== Drosophila melanogaster Galphai G protein alpha i subunit [P20353] ==

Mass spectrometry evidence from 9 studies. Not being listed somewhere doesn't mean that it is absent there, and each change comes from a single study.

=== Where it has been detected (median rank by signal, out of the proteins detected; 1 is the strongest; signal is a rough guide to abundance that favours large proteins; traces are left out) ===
  S2R+ cells  rank 1500 of 4200 (1 study)
  head  rank 1900 of 5300 (3 studies, 1700 to 2500)
  midgut  rank 1300 of 1900 (2 studies, 960 to 1600)
  prepupa  rank 3300 of 6900 (1 study)
  testis  rank 3100 of 5700 (1 study)

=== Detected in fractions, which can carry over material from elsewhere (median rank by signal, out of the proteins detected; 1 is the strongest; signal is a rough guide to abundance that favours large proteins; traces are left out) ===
  S2 cells, lipid droplets  rank 630 of 4100 (1 study)